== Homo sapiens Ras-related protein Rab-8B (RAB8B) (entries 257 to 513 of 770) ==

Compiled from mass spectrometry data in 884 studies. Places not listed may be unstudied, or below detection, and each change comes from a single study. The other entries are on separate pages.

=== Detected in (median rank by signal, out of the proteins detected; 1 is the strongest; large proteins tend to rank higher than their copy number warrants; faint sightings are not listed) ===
- adipose tissue mast cells	no. 1600 of 3000 (1 study)
- HFFF-TERT fibroblasts	no. 2500 of 6900 (2 studies, 580 to 4400)
- amniotic fluid cells	no. 1600 of 2700 (1 study)
- pancreatic islets	no. 2500 of 6900 (1 study)
- sonicate fluid	no. 1600 of 2700 (1 study)
- skin fibroblasts	no. 2000 of 4500 (5 studies, 1600 to 2700)
- glioblastoma stem cells	no. 1600 of 2900 (2 studies, 1600 to 1700)
- peripheral blood leukemia cells	no. 2300 of 5600 (3 studies, 2200 to 2800)
- subcutaneous adipose tissue	no. 1900 of 3900 (2 studies, 1000 to 2800)
- HFF-1 cells	no. 2200 of 5400 (3 studies, 1900 to 2900)
- SET-2 cells	no. 2400 of 5900 (1 study)
- chronic lymphocytic leukemia cells	no. 1900 of 3800 (3 studies, 530 to 1900)
- MV4-11 cells	no. 2500 of 6700 (5 studies, 720 to 3600)
- dermal lymphatic endothelial cells	no. 2100 of 4600 (1 study)
- ReN-derived astrocytes	no. 1500 of 2300 (1 study)
- U-87 MG cells	no. 2800 of 7900 (2 studies, 1500 to 4000)
- astrocytes	no. 2000 of 4000 (3 studies, 1600 to 2100)
- synovial fibroblasts	no. 2400 of 6000 (1 study)
- brown adipocytes	no. 1700 of 3100 (1 study)
- pancreatic cancer cells	no. 2500 of 6300 (3 studies, 2000 to 4300)
- placental villi (Homo sapiens with Zika virus)	no. 1800 of 3200 (1 study)
- spleen	no. 1800 of 3200 (1 study)
- meninges	no. 1600 of 2800 (2 studies, 1200 to 2100)
- medulloblastoma	no. 2700 of 7700 (2 studies, 2500 to 3000)
- Ewing sarcoma cells	no. 2700 of 7300 (1 study)
- HAP1 cells	no. 2700 of 7100 (9 studies, middle half 1900 to 3400)
- pancreatic stellate cells	no. 2100 of 4200 (1 study)
- WI-38 cells	no. 1600 of 2500 (1 study)
- MCF10A cells	no. 2900 of 8400 (2 studies, 1800 to 4000)
- Huh7 xenograft tumor (Homo sapiens with Mus musculus)	no. 2100 of 4400 (1 study)
- skin	no. 2200 of 4700 (5 studies, 1800 to 2900)
- hippocampal graft (Homo sapiens with Mus musculus)	no. 2800 of 7600 (1 study)
- blood outgrowth endothelial cells	no. 2900 of 8300 (1 study)
- skin-derived mast cells	no. 2100 of 4100 (1 study)
- CHLA-266 cells	no. 1700 of 2700 (1 study)
- memory T cells	no. 2400 of 5500 (1 study)
- exocrine pancreas parenchyma	no. 1600 of 2500 (1 study)
- exocrine pancreas	no. 2500 of 5800 (2 studies, 1700 to 3200)
- kidney	no. 1900 of 3600 (6 studies, 1100 to 2500)
- limbal epithelial stem cells	no. 2100 of 4100 (1 study)
- DLD-1 cells	no. 2900 of 7800 (4 studies, 2500 to 3800)
- DAOY cells	no. 2500 of 5900 (2 studies, 2100 to 2900)
- brainstem organoids	no. 1800 of 3000 (1 study)
- head and neck squamous cell carcinoma tumor	no. 3200 of 9200 (1 study)
- endothelial cells	no. 1700 of 2700 (2 studies, 560 to 2800)
- thyroid gland	no. 2100 of 4100 (2 studies)
- neurons	no. 2500 of 5800 (1 study)
- KG-1a cells	no. 2600 of 6000 (1 study)
- lymphoblastoid cells	no. 2000 of 3600 (2 studies, 1300 to 2700)
- PSN1 cells	no. 3100 of 8900 (1 study)
- skeletal muscle myotubes	no. 2000 of 3600 (1 study)
- bone marrow mesenchymal stromal cells	no. 2300 of 4800 (2 studies, 1600 to 3000)
- Caco-2 cells	no. 2700 of 6800 (3 studies, 2500 to 2800)
- U937 cells	no. 2400 of 5400 (6 studies, 1600 to 3900)
- iPSC-derived cardiomyocytes	no. 3100 of 8600 (2 studies, 2100 to 4100)
- placental villi	no. 1900 of 3200 (1 study)
- induced pluripotent stem cells	no. 2900 of 7800 (13 studies, middle half 2100 to 3100)
- breast tumor	no. 2300 of 4700 (4 studies, 1100 to 3900)
- T-REx-293 cells	no. 3200 of 8900 (1 study)
- urothelial tumor cells	no. 2000 of 3700 (1 study)
- HL-60 cells	no. 2500 of 5500 (2 studies, 1300 to 3700)
- cervical squamous cell carcinoma cells	no. 2700 of 6300 (1 study)
- colon	no. 2200 of 4400 (6 studies, 580 to 3000)
- synovial membrane	no. 2800 of 7000 (1 study)
- anterior lens capsule	no. 2500 of 5500 (1 study)
- RPTEC/TERT1 cells	no. 2100 of 4000 (1 study)
- skeletal muscle fibers	no. 1700 of 2400 (1 study)
- OCI-AML3 cells	no. 2400 of 5200 (2 studies, 1700 to 3200)
- T2 cells	no. 2300 of 4700 (1 study)
- KG-1 cells	no. 2700 of 6000 (1 study)
- umbilical vein endothelial cells	no. 2600 of 5600 (4 studies, 170 to 2900)
- KGN cells	no. 2200 of 4100 (3 studies, 1700 to 2900)
- MDA-MB-231 cells	no. 2500 of 5300 (18 studies, middle half 1900 to 3500)
- BEAS-2B cells	no. 2500 of 5200 (2 studies, 1600 to 3400)
- mesenchymal stem cells	no. 2900 of 7200 (2 studies, 1800 to 4100)
- bronchial epithelial cells (Homo sapiens with Severe acute respiratory syndrome coronavirus 2)	no. 2500 of 5400 (1 study)
- Flp-In T-REx 293 cells	no. 3200 of 8300 (1 study)
- cardiac fibroblasts	no. 2200 of 3900 (1 study)
- Huh1 cells	no. 2700 of 5900 (2 studies, 1000 to 4300)
- melanoma tumor	no. 1800 of 2700 (1 study)
- embryoid bodies	no. 3000 of 7200 (1 study)
- trophoblast stem cells	no. 2500 of 5200 (2 studies, 2200 to 2900)
- glioblastoma primary cells	no. 2000 of 3200 (1 study)
- bile duct	no. 2400 of 4600 (1 study)
- RPE1 cells	no. 2500 of 5100 (2 studies)
- BLM cells	no. 3100 of 7700 (1 study)
- iPSC-derived myoblasts	no. 2700 of 5700 (1 study)
- foreskin fibroblasts	no. 2500 of 5100 (2 studies, 2100 to 3000)
- retina	no. 2300 of 4100 (2 studies, 340 to 4200)
- bronchial epithelial cells (Homo sapiens with Severe acute respiratory syndrome-related coronavirus)	no. 2600 of 5400 (1 study)
- hTERT RPE-1 cells	no. 3100 of 7800 (2 studies, 2000 to 4300)
- iPSC-derived neuronal cells	no. 3100 of 7600 (1 study)
- MelJuSo cells	no. 2900 of 6700 (1 study)
- diffuse intrinsic pontine glioma cells	no. 2200 of 3800 (1 study)
- A431 cells	no. 2800 of 6200 (2 studies)
- temporal artery	no. 2300 of 4200 (1 study)
- HEK293 cells	no. 3000 of 7100 (24 studies, middle half 2000 to 4100)
- EA.hy926 cells	no. 3200 of 7900 (2 studies, 2600 to 3800)
- HEK293T cells	no. 2900 of 6400 (12 studies, middle half 1200 to 3600)
- retinal pigment epithelium	no. 3100 of 7100 (1 study)
- SH-SY5Y cells	no. 3300 of 8400 (9 studies, middle half 1800 to 4100)
- A375 cells	no. 3100 of 7000 (4 studies, 1300 to 5600)
- CD4+CCR6+ T cells	no. 2600 of 5000 (1 study)
- pericytes	no. 3000 of 6500 (1 study)
- Hs 578T cells	no. 2800 of 5800 (1 study)
- PC-3 cells	no. 3000 of 6900 (7 studies, 2400 to 4700)
- U1 cells (Homo sapiens with Human immunodeficiency virus 1)	no. 3000 of 6400 (1 study)
- liver	no. 2600 of 4800 (16 studies, middle half 2400 to 3100)
- peripheral blood AML blasts	no. 2700 of 5500 (1 study)
- A549 cells (Homo sapiens with Human adenovirus C serotype 5)	no. 2800 of 5600 (1 study)
- OCI-AML2 cells	no. 2700 of 5200 (2 studies, 2200 to 3100)
- keratinocytes	no. 2400 of 4300 (3 studies, 2300 to 2800)
- 293T cells	no. 3200 of 7600 (1 study)
- enteroids	no. 3000 of 6300 (1 study)
- fibroblasts	no. 3200 of 7300 (3 studies, 1500 to 3400)
- kidney tubules	no. 2600 of 5000 (1 study)
- HT-1080 cells	no. 2700 of 5000 (3 studies, 2400 to 4900)
- NCI-H1975 cells	no. 3300 of 7900 (1 study)
- KM12L4a cells	no. 2800 of 5600 (1 study)
- 293T cells (Homo sapiens with Severe acute respiratory syndrome coronavirus 2)	no. 3300 of 7600 (1 study)
- U2OS cells	no. 2900 of 6000 (14 studies, middle half 2100 to 3600)
- H1299 cells	no. 3300 of 7500 (2 studies, 2500 to 4100)
- fibroblasts (Homo sapiens with Murine respirovirus)	no. 3200 of 7300 (1 study)
- colon mucosa	no. 2600 of 4600 (2 studies, 2500 to 2600)
- EGI-1 cells	no. 2900 of 5800 (1 study)
- rectal cancer	no. 2400 of 4000 (1 study)
- PEO1 cells	no. 3000 of 6300 (1 study)
- AC16 cells	no. 3100 of 6500 (2 studies, 3000 to 3200)
- muscle-tendon tissue	no. 2100 of 3000 (1 study)
- K562 cells	no. 3200 of 6900 (11 studies, middle half 2200 to 3600)
- LNCaP cells	no. 3100 of 6600 (3 studies, 2300 to 4400)
- 3D bone model	no. 2200 of 3300 (1 study)
- cancer-associated fibroblasts	no. 3200 of 6700 (2 studies, 2600 to 3700)
- iPSC-derived cardiac cells	no. 3200 of 6800 (1 study)
- Tig120 fibroblasts	no. 2300 of 3500 (1 study)
- SK-MEL-239 cells	no. 2700 of 4700 (1 study)
- pancreatic tumor	no. 3400 of 7600 (3 studies, 1500 to 3600)
- hepatocyte-like cells	no. 2200 of 3300 (1 study)
- A673 cells	no. 3100 of 6300 (1 study)
- SU.86.86 cells	no. 3500 of 7900 (1 study)
- hepatocytes	no. 2600 of 4500 (1 study)
- K029A cells	no. 3200 of 6600 (1 study)
- myocardium	no. 3000 of 6000 (1 study)
- kidney tubulointerstitium	no. 3300 of 6800 (1 study)
- CD34+ hematopoietic stem/progenitor cells	no. 3300 of 7000 (1 study)
- MD55A3 cells	no. 3500 of 7700 (1 study)
- RH36 cells	no. 2600 of 4300 (1 study)
- MEG-01 cells	no. 3400 of 7300 (2 studies, 1800 to 5000)
- U251 cells	no. 3000 of 5400 (1 study)
- ML-2 cells	no. 3100 of 5800 (1 study)
- Burkitt lymphoma tumor	no. 2800 of 4900 (1 study)
- meibomian gland carcinoma cells	no. 2500 of 3800 (1 study)
- ovarian clear cell carcinoma cells	no. 3200 of 6100 (1 study)
- HEL92.1.7 cells	no. 3100 of 5800 (1 study)
- stem cell-derived cardiomyocyte aggregates	no. 2600 of 4000 (1 study)
- embryonic stem cells	no. 3700 of 8100 (4 studies, 880 to 4400)
- PNT1A cells	no. 3000 of 5300 (1 study)
- OKF6/TERT1 cells	no. 2600 of 4100 (1 study)
- tumor	no. 3200 of 6200 (1 study)
- HFF-1 cells (Homo sapiens with Human betaherpesvirus 5)	no. 2900 of 5100 (1 study)
- 143B cells	no. 2800 of 4500 (1 study)
- occipital artery	no. 2700 of 4200 (1 study)
- VL-17A cells	no. 3200 of 6100 (1 study)
- bronchial epithelial cells	no. 3100 of 5500 (1 study)
- pancreatic duct-like organoids	no. 2900 of 5000 (2 studies, 2500 to 3400)
- colorectal adenoma	no. 3300 of 6300 (2 studies, 3100 to 3500)
- SKOV3-IP1 cells	no. 3300 of 6300 (1 study)
- pericytes (Homo sapiens with Human immunodeficiency virus 1 with Severe acute respiratory syndrome coronavirus 2)	no. 3400 of 6500 (1 study)
- urothelial tumoroids	no. 2600 of 3800 (1 study)
- TIG-3 cells	no. 3400 of 6700 (1 study)
- A2780 cells	no. 3600 of 7300 (1 study)
- HCT116 cells	no. 3600 of 7200 (9 studies, middle half 2900 to 4500)
- ovarian tumor	no. 3600 of 7300 (3 studies, 3100 to 4200)
- OVCAR-3 cells	no. 3900 of 8700 (2 studies, 3700 to 4200)
- SaOS-2 cells	no. 3600 of 7000 (1 study)
- cardiac organoids	no. 3100 of 5200 (2 studies, 2000 to 4200)
- HepG2 cells	no. 3800 of 7800 (11 studies, middle half 2900 to 4600)
- RCC4 cells	no. 3400 of 6300 (1 study)
- iPSC-derived cardiomyocyte differentiation culture	no. 2800 of 4400 (1 study)
- SKM-1 cells	no. 3300 of 6000 (1 study)
- patient-derived tumoroids	no. 3500 of 6600 (1 study)
- KM12SM cells	no. 3500 of 6700 (1 study)
- jejunal enteroids	no. 3600 of 6700 (1 study)
- stem cell-derived cerebral organoids	no. 3200 of 5600 (1 study)
- Ishikawa cells	no. 3600 of 6800 (1 study)
- TEX cells	no. 3600 of 6800 (1 study)
- kidney organoids	no. 2800 of 4200 (1 study)
- kidney tubular epithelial cells	no. 4200 of 9200 (1 study)
- liver sinusoidal endothelial cells	no. 3600 of 6800 (1 study)
- MOLM-13 cells	no. 3800 of 7600 (2 studies, 3600 to 4100)
- right atrium	no. 3200 of 5200 (2 studies, 2700 to 3700)
- UT-7 cells	no. 3400 of 5900 (1 study)
- pericytes (Homo sapiens with Severe acute respiratory syndrome coronavirus 2)	no. 3500 of 6500 (1 study)
- Capan-2 cells	no. 3100 of 4900 (1 study)
- RKO cells	no. 3400 of 6100 (6 studies, 1500 to 4400)
- MM.1S cells	no. 3700 of 6800 (5 studies, 1800 to 5200)
- hESC-derived organoids	no. 3800 of 7200 (1 study)
- HK-2 cells	no. 3000 of 4600 (2 studies, 2900 to 3200)
- Mono-Mac-6 cells	no. 3500 of 6000 (1 study)
- testis	no. 3400 of 5700 (1 study)
- OV231 cells	no. 3800 of 7200 (1 study)
- craniopharyngioma	no. 3300 of 5300 (1 study)
- pelvis bone marrow	no. 3400 of 5500 (1 study)
- H9 embryonic stem cells	no. 3100 of 4600 (1 study)
- transplanted colon organoids	no. 3100 of 4700 (1 study)
- luminal progenitor cells	no. 3500 of 5800 (1 study)
- Kasumi-1 cells	no. 3100 of 4500 (3 studies, 2200 to 3900)
- SW1990 cells	no. 3800 of 7000 (1 study)
- HPNE cells	no. 3200 of 4900 (1 study)
- urinary bladder	no. 3100 of 4600 (1 study)
- OECM-1 cells	no. 3800 of 6700 (1 study)
- stem cell-derived islets	no. 3200 of 4700 (1 study)
- A549-ACE2 cells (Homo sapiens with Severe acute respiratory syndrome-related coronavirus)	no. 3500 of 5700 (1 study)
- MIA PaCa-2 cells	no. 4100 of 7700 (2 studies, 2300 to 5900)
- OVCAR-8 cells	no. 3700 of 6300 (2 studies, 3200 to 4300)
- MRC-5 cells	no. 3600 of 5900 (1 study)
- A549-ACE2 cells (Homo sapiens with Severe acute respiratory syndrome coronavirus 2)	no. 3600 of 6000 (2 studies, 3400 to 3900)
- HFFF-TERT fibroblasts (Homo sapiens with human cytomegalovirus)	no. 4000 of 7300 (1 study)
- primary hepatocytes	no. 3500 of 5400 (2 studies, 3100 to 3800)
- T47D cells	no. 3800 of 6400 (2 studies, 3000 to 4500)
- A549 cells (Homo sapiens with Influenza B virus)	no. 3400 of 5300 (1 study)
- MRC-5 cells (Homo sapiens with Simian adenovirus Y25 with Severe acute respiratory syndrome coronavirus 2)	no. 3600 of 5900 (1 study)
- SW480 cells	no. 4200 of 7900 (5 studies, 2700 to 4400)
- LNCaP AI cells	no. 3900 of 6700 (1 study)
- SK-N-BE(2)-C cells	no. 3300 of 4700 (1 study)
- SUM159PT cells	no. 4100 of 7200 (1 study)
- dentate gyrus	no. 3300 of 4900 (1 study)
- A549-hACE2 cells	no. 3900 of 6700 (1 study)
- SK-MEL-28 cells	no. 4000 of 7000 (2 studies, 2100 to 6000)
- colon organoids	no. 4200 of 7500 (1 study)
- THP-1 cells (Homo sapiens with Semliki Forest virus)	no. 3400 of 4900 (1 study)
- GAMG cells	no. 4200 of 7400 (1 study)
- H460 cells	no. 3900 of 6500 (1 study)
- A549-hACE2 cells (Homo sapiens with Severe acute respiratory syndrome coronavirus 2)	no. 4000 of 6700 (1 study)
- PL-21 cells	no. 3700 of 5700 (1 study)
- TT cells	no. 4400 of 8100 (1 study)
- EBC-1 cells	no. 4100 of 7100 (1 study)
- KYSE-270 cells	no. 4500 of 8300 (1 study)
- BT-549 cells	no. 4300 of 7500 (1 study)
- PLB-985 cells	no. 3800 of 5900 (1 study)
- KM12C cells	no. 4100 of 6800 (1 study)
- A549-ACE2 cells	no. 3800 of 6000 (2 studies)
- cultured cancer cells	no. 4500 of 8300 (1 study)
- ME-1 cells	no. 3800 of 5800 (1 study)
- skin organoid epidermis	no. 4200 of 7100 (1 study)
- BT-20 cells	no. 4500 of 8100 (1 study)
- Panc-1 cells	no. 4200 of 7200 (4 studies, 3700 to 4500)
- pluripotent stem cells	no. 3800 of 5600 (1 study)
- LM2 cells	no. 4300 of 7100 (1 study)
- SW620 cells	no. 4200 of 6800 (3 studies, 3600 to 4300)
- Ramos cells	no. 4100 of 6700 (2 studies, 4000 to 4300)
- HaCaT cells	no. 4700 of 8400 (3 studies, 1200 to 5600)
- MM6 cells	no. 3900 of 5900 (1 study)
- interventricular septum	no. 3800 of 5400 (1 study)
- OCI-AML5 cells	no. 3900 of 5900 (1 study)
- dermal microvascular endothelial cells	no. 4200 of 6500 (1 study)
- renal proximal tubular epithelial cells	no. 4500 of 7500 (1 study)